## Protein abundance in human U-937 monocytic cells sorted by cell-cycle phase and pooled (rows 1–232 of 3726)

U-937 is a human monocytic cell line derived from a histiocytic lymphoma. Live cells were stained with a DNA-binding dye and sorted by DNA content into G1, S and G2/M populations. Each population was digested and tagged with a different non-isobaric mTRAQ label before the three were combined and measured by data-independent acquisition. This page treats the combined material as one sample covering all cell-cycle phases.

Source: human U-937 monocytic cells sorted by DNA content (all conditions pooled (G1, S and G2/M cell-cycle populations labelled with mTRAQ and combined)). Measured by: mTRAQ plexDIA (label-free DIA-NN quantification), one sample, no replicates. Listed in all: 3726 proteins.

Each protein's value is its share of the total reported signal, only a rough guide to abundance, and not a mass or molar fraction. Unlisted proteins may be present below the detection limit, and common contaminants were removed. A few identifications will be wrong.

1. H2BC11/H2BC21/H2BC13 Histone H2B type 1-J; 48000 ppm
2. CALR Calreticulin; 13000 ppm
3. ENO1 Alpha-enolase; 13000 ppm
4. ACTB/ACTG1 Actin, cytoplasmic 1; 12000 ppm
5. GAPDH Glyceraldehyde-3-phosphate dehydrogenase; 11000 ppm
6. PFN1 Profilin-1; 10000 ppm
7. TPI1 Triosephosphate isomerase; 9700 ppm
8. RPLP1 Large ribosomal subunit protein P1; 9600 ppm
9. H1-4/H1-3/H1-2 Histone H1.4; 8200 ppm
10. HNRNPK Heterogeneous nuclear ribonucleoprotein K; 7900 ppm
11. H3-3A Histone H3.3; 7800 ppm
12. RPLP2 Large ribosomal subunit protein P2; 7700 ppm
13. TUBA4A/TUBA1C Tubulin alpha-4A chain; 7100 ppm
14. HSP90AB1 Heat shock protein HSP 90-beta; 7000 ppm
15. PKM Pyruvate kinase PKM; 6800 ppm
16. HSPA8 Heat shock cognate 71 kDa protein; 6600 ppm
17. HSPD1 60 kDa heat shock protein, mitochondrial; 6200 ppm
18. MSN Moesin; 6100 ppm
19. GLO1 Lactoylglutathione lyase; 5600 ppm
20. EEF2 Elongation factor 2; 5500 ppm
21. EEF1A1/EEF1A2 Elongation factor 1-alpha 1; 5200 ppm
22. EIF5A Eukaryotic translation initiation factor 5A-1; 5000 ppm
23. CFL1 Cofilin-1; 4900 ppm
24. PPIA Peptidyl-prolyl cis-trans isomerase A; 4900 ppm
25. ALDOA Fructose-bisphosphate aldolase A; 4800 ppm
26. TUBA1C Tubulin alpha-1C chain; 4700 ppm
27. CTSD Cathepsin D; 4700 ppm
28. HNRNPA2B1 Heterogeneous nuclear ribonucleoproteins A2/B1; 4600 ppm
29. PPP4C Serine/threonine-protein phosphatase 4 catalytic subunit; 4300 ppm
30. SYNCRIP Heterogeneous nuclear ribonucleoprotein Q; 4200 ppm
31. PGAM1 Phosphoglycerate mutase 1; 4100 ppm
32. HSPA5 Endoplasmic reticulum chaperone BiP; 4100 ppm
33. NPM1 Nucleophosmin; 3900 ppm
34. TPT1 Translationally-controlled tumor protein; 3800 ppm
35. H4C1 Histone H4; 3600 ppm
36. TXN Thioredoxin; 3600 ppm
37. PGK1 Phosphoglycerate kinase 1; 3400 ppm
38. HSPE1 10 kDa heat shock protein, mitochondrial; 3300 ppm
39. EEF1B2 Elongation factor 1-beta; 3200 ppm
40. TUFM Elongation factor Tu, mitochondrial; 3200 ppm
41. CLIC1 Chloride intracellular channel protein 1; 3200 ppm
42. GPI Glucose-6-phosphate isomerase; 3100 ppm
43. GSTP1 Glutathione S-transferase P; 3000 ppm
44. H2BC13 Histone H2B type 1-L; 3000 ppm
45. SOD1 Superoxide dismutase [Cu-Zn]; 3000 ppm
46. MDH2 Malate dehydrogenase, mitochondrial; 3000 ppm
47. LDHB L-lactate dehydrogenase B chain; 2800 ppm
48. LGALS1 Galectin-1; 2600 ppm
49. PTBP1 Polypyrimidine tract-binding protein 1; 2600 ppm
50. RPS27A Ubiquitin-ribosomal protein eS31 fusion protein; 2600 ppm
51. YWHAZ 14-3-3 protein zeta/delta; 2400 ppm
52. TUBB/TUBB4B Tubulin beta chain; 2400 ppm
53. AK2 Adenylate kinase 2, mitochondrial; 2400 ppm
54. MYH9 Myosin-9; 2300 ppm
55. HSPA1L Heat shock 70 kDa protein 1-like; 2300 ppm
56. ARMC6 Armadillo repeat-containing protein 6; 2200 ppm
57. FLNA Filamin-A; 2200 ppm
58. VIM Vimentin; 2200 ppm
59. HNRNPC Heterogeneous nuclear ribonucleoproteins C1/C2; 2200 ppm
60. TKT Transketolase; 2200 ppm
61. DBI Acyl-CoA-binding protein; 2200 ppm
62. S100A4 Protein S100-A4; 2100 ppm
63. LCP1 Plastin-2; 2100 ppm
64. NCL Nucleolin; 2100 ppm
65. UBA1 Ubiquitin-like modifier-activating enzyme 1; 2100 ppm
66. EEF1G Elongation factor 1-gamma; 2100 ppm
67. P4HB Protein disulfide-isomerase; 2100 ppm
68. HNRNPA1 Heterogeneous nuclear ribonucleoprotein A1; 2100 ppm
69. PRDX1 Peroxiredoxin-1; 2000 ppm
70. YWHAE 14-3-3 protein epsilon; 2000 ppm
71. S100A11 Protein S100-A11; 1900 ppm
72. EEF1A2 Elongation factor 1-alpha 2; 1900 ppm
73. YBX1 Y-box-binding protein 1; 1900 ppm
74. PDIA3 Protein disulfide-isomerase A3; 1900 ppm
75. HNRNPF Heterogeneous nuclear ribonucleoprotein F; 1900 ppm
76. TALDO1 Transaldolase; 1900 ppm
77. ACAA2 3-ketoacyl-CoA thiolase, mitochondrial; 1900 ppm
78. HSPB1 Heat shock protein beta-1; 1800 ppm
79. CBX3 Chromobox protein homolog 3; 1800 ppm
80. EEF1D Elongation factor 1-delta; 1800 ppm
81. STMN1 Stathmin; 1800 ppm
82. ANXA2 Annexin A2; 1700 ppm
83. SNRNP200 U5 small nuclear ribonucleoprotein 200 kDa helicase; 1700 ppm
84. LDHA L-lactate dehydrogenase A chain; 1700 ppm
85. PTMA Prothymosin alpha; 1700 ppm
86. IQGAP2 Ras GTPase-activating-like protein IQGAP2; 1700 ppm
87. CAP1 Adenylyl cyclase-associated protein 1; 1700 ppm
88. HNRNPD Heterogeneous nuclear ribonucleoprotein D0; 1700 ppm
89. RPL23A Large ribosomal subunit protein uL23; 1700 ppm
90. ATP5F1B ATP synthase F(1) complex subunit beta, mitochondrial; 1700 ppm
91. MYL6 Myosin light polypeptide 6; 1700 ppm
92. RPS20 Small ribosomal subunit protein uS10; 1700 ppm
93. ANXA1 Annexin A1; 1700 ppm
94. PPM1G Protein phosphatase 1G; 1700 ppm
95. CAT Catalase; 1600 ppm
96. ATP5F1A ATP synthase F(1) complex subunit alpha, mitochondrial; 1600 ppm
97. RPS4X Small ribosomal subunit protein eS4, X isoform; 1600 ppm
98. HNRNPU Heterogeneous nuclear ribonucleoprotein U; 1600 ppm
99. PARK7 Parkinson disease protein 7; 1600 ppm
100. RPS8 Small ribosomal subunit protein eS8; 1600 ppm
101. HSP90AA1 Heat shock protein HSP 90-alpha; 1600 ppm
102. RBBP4/RBBP7 Histone-binding protein RBBP4; 1600 ppm
103. RPS13 Small ribosomal subunit protein uS15; 1500 ppm
104. SET Protein SET; 1500 ppm
105. TRA2B Transformer-2 protein homolog beta; 1500 ppm
106. TYMP Thymidine phosphorylase; 1500 ppm
107. PCNA Proliferating cell nuclear antigen; 1500 ppm
108. VCP Transitional endoplasmic reticulum ATPase; 1500 ppm
109. PLS1 Plastin-1; 1500 ppm
110. DHCR7 7-dehydrocholesterol reductase; 1500 ppm
111. HMGB1 High mobility group protein B1; 1500 ppm
112. CTSG Cathepsin G; 1400 ppm
113. EIF4A1 Eukaryotic initiation factor 4A-I; 1400 ppm
114. FABP5 Fatty acid-binding protein 5; 1400 ppm
115. CAPG Macrophage-capping protein; 1400 ppm
116. AAMP Angio-associated migratory cell protein; 1400 ppm
117. RPS3A Small ribosomal subunit protein eS1; 1400 ppm
118. XRCC6 X-ray repair cross-complementing protein 6; 1400 ppm
119. RPL13A Large ribosomal subunit protein uL13; 1400 ppm
120. PDIA6 Protein disulfide-isomerase A6; 1400 ppm
121. RPS7 Small ribosomal subunit protein eS7; 1400 ppm
122. PFDN5 Prefoldin subunit 5; 1400 ppm
123. RPS28 Small ribosomal subunit protein eS28; 1300 ppm
124. ANXA6 Annexin A6; 1300 ppm
125. ARHGDIA Rho GDP-dissociation inhibitor 1; 1300 ppm
126. SSB Lupus La protein; 1300 ppm
127. YWHAQ 14-3-3 protein theta; 1300 ppm
128. AKAP1 A-kinase anchor protein 1, mitochondrial; 1300 ppm
129. CDC42 Cell division control protein 42 homolog; 1300 ppm
130. S100A6 Protein S100-A6; 1300 ppm
131. VCL Vinculin; 1300 ppm
132. ESD S-formylglutathione hydrolase; 1300 ppm
133. HMBS Porphobilinogen deaminase; 1300 ppm
134. RAB8A Ras-related protein Rab-8A; 1200 ppm
135. HDGF Hepatoma-derived growth factor; 1200 ppm
136. RPS3 Small ribosomal subunit protein uS3; 1200 ppm
137. PPIB Peptidyl-prolyl cis-trans isomerase B; 1200 ppm
138. RPL10A Large ribosomal subunit protein uL1; 1200 ppm
139. RPL14 Large ribosomal subunit protein eL14; 1200 ppm
140. RPS12 Small ribosomal subunit protein eS12; 1200 ppm
141. PRDX6 Peroxiredoxin-6; 1200 ppm
142. CORO1A Coronin-1A; 1200 ppm
143. RPL17 Large ribosomal subunit protein uL22; 1200 ppm
144. SETD7 Histone-lysine N-methyltransferase SETD7; 1200 ppm
145. YWHAB 14-3-3 protein beta/alpha; 1200 ppm
146. ARHGDIB Rho GDP-dissociation inhibitor 2; 1200 ppm
147. RNH1 Ribonuclease inhibitor; 1200 ppm
148. RPL15 Large ribosomal subunit protein eL15; 1200 ppm
149. HEXB Beta-hexosaminidase subunit beta; 1100 ppm
150. RPL5 Large ribosomal subunit protein uL18; 1100 ppm
151. RPS2 Small ribosomal subunit protein uS5; 1100 ppm
152. RPL4 Large ribosomal subunit protein uL4; 1100 ppm
153. NACA Nascent polypeptide-associated complex subunit alpha, muscle-specific form; 1100 ppm
154. PDCD6 Programmed cell death protein 6; 1100 ppm
155. PPP1R11 E3 ubiquitin-protein ligase PPP1R11; 1100 ppm
156. RPL35 Large ribosomal subunit protein uL29; 1100 ppm
157. SMC2 Structural maintenance of chromosomes protein 2; 1100 ppm
158. AARS1 Alanine--tRNA ligase, cytoplasmic; 1100 ppm
159. DUT Deoxyuridine 5'-triphosphate nucleotidohydrolase, mitochondrial; 1100 ppm
160. KPNA2 Importin subunit alpha-1; 1100 ppm
161. HNRNPA3 Heterogeneous nuclear ribonucleoprotein A3; 1100 ppm
162. RPL18 Large ribosomal subunit protein eL18; 1100 ppm
163. ENO2 Gamma-enolase; 1100 ppm
164. SRP9 Signal recognition particle 9 kDa protein; 1100 ppm
165. PLEK Pleckstrin; 1100 ppm
166. ANP32E Acidic leucine-rich nuclear phosphoprotein 32 family member E; 1100 ppm
167. RPS19 Small ribosomal subunit protein eS19; 1100 ppm
168. NUDT5 ADP-sugar pyrophosphatase; 1100 ppm
169. CANX Calnexin; 1100 ppm
170. H1-5 Histone H1.5; 1000 ppm
171. KHDRBS1 KH domain-containing, RNA-binding, signal transduction-associated protein 1; 1000 ppm
172. SERPINB1 Leukocyte elastase inhibitor; 1000 ppm
173. AHNAK Neuroblast differentiation-associated protein AHNAK; 1000 ppm
174. YWHAG 14-3-3 protein gamma; 1000 ppm
175. IMPDH2 Inosine-5'-monophosphate dehydrogenase 2; 1000 ppm
176. S100P Protein S100-P; 1000 ppm
177. SRM Spermidine synthase; 1000 ppm
178. PPA1 Inorganic pyrophosphatase; 1000 ppm
179. C1QBP Complement component 1 Q subcomponent-binding protein, mitochondrial; 1000 ppm
180. SHMT2 Serine hydroxymethyltransferase, mitochondrial; 1000 ppm
181. TUBB4B Tubulin beta-4B chain; 990 ppm
182. CALM1/CALM2/CALM3 Calmodulin-1; 990 ppm
183. CES1 Liver carboxylesterase 1; 980 ppm
184. HNRNPA0 Heterogeneous nuclear ribonucleoprotein A0; 980 ppm
185. MDH1 Malate dehydrogenase, cytoplasmic; 970 ppm
186. ATIC Bifunctional purine biosynthesis protein ATIC; 970 ppm
187. CMPK1 UMP-CMP kinase; 970 ppm
188. NME2 Nucleoside diphosphate kinase B; 960 ppm
189. H2AX Histone H2AX; 960 ppm
190. ACLY ATP-citrate synthase; 950 ppm
191. VAT1 Synaptic vesicle membrane protein VAT-1 homolog; 940 ppm
192. TPM3/TPM1/TPM4 Tropomyosin alpha-3 chain; 940 ppm
193. RPL10 Large ribosomal subunit protein uL16; 940 ppm
194. PYCARD Apoptosis-associated speck-like protein containing a CARD; 930 ppm
195. AP2B1 AP-2 complex subunit beta; 920 ppm
196. RPS17 Small ribosomal subunit protein eS17; 910 ppm
197. PSMA5 Proteasome subunit alpha type-5; 910 ppm
198. GDI2 Rab GDP dissociation inhibitor beta; 910 ppm
199. RPS6 Small ribosomal subunit protein eS6; 900 ppm
200. HSP90B1 Endoplasmin; 900 ppm
201. SUB1 Activated RNA polymerase II transcriptional coactivator p15; 890 ppm
202. SERPINB2 Plasminogen activator inhibitor 2; 890 ppm
203. TPM4 Tropomyosin alpha-4 chain; 890 ppm
204. HNRNPM Heterogeneous nuclear ribonucleoprotein M; 860 ppm
205. FUS RNA-binding protein FUS; 860 ppm
206. H2AZ1/H2AZ2 Histone H2A.Z; 860 ppm
207. RPL7A Large ribosomal subunit protein eL8; 850 ppm
208. PGD 6-phosphogluconate dehydrogenase, decarboxylating; 850 ppm
209. PHB1 Prohibitin 1; 850 ppm
210. GANAB Neutral alpha-glucosidase AB; 840 ppm
211. HSPA9 Stress-70 protein, mitochondrial; 820 ppm
212. RPS10 Small ribosomal subunit protein eS10; 800 ppm
213. RPSA Small ribosomal subunit protein uS2; 800 ppm
214. HNRNPDL Heterogeneous nuclear ribonucleoprotein D-like; 800 ppm
215. DDX56 Probable ATP-dependent RNA helicase DDX56; 790 ppm
216. ATP5PF ATP synthase peripheral stalk subunit F6, mitochondrial; 790 ppm
217. NAP1L1 Nucleosome assembly protein 1-like 1; 790 ppm
218. SLC1A5 Neutral amino acid transporter B(0); 790 ppm
219. RRM2 Ribonucleoside-diphosphate reductase subunit M2; 790 ppm
220. RPS24 Small ribosomal subunit protein eS24; 780 ppm
221. NOLC1 Nucleolar and coiled-body phosphoprotein 1; 780 ppm
222. MCM6 DNA replication licensing factor MCM6; 780 ppm
223. ATP5PD ATP synthase peripheral stalk subunit d, mitochondrial; 780 ppm
224. HMGN2 Non-histone chromosomal protein HMG-17; 780 ppm
225. TLN1 Talin-1; 780 ppm
226. YARS1 Tyrosine--tRNA ligase, cytoplasmic; 770 ppm
227. SNRPD3 Small nuclear ribonucleoprotein Sm D3; 770 ppm
228. PRDX5 Peroxiredoxin-5, mitochondrial; 770 ppm
229. CCT8 T-complex protein 1 subunit theta; 770 ppm
230. ALDH1B1 Aldehyde dehydrogenase X, mitochondrial; 770 ppm
231. RPS11 Small ribosomal subunit protein uS17; 770 ppm
232. RPL31 Large ribosomal subunit protein eL31; 770 ppm

The top of the list is typical of a proliferating cultured cell. It is led by histone H2B, with calreticulin, cytoplasmic actin and nearly every glycolytic enzyme (ENO1, GAPDH, TPI1, PKM, ALDOA, PGAM1, PGK1, GPI) close behind, alongside cytosolic and mitochondrial chaperones, translation elongation factors and the ribosomal stalk proteins P1 and P2. Because the sample pools sorted cells from all phases, it describes an average cell and not any single phase.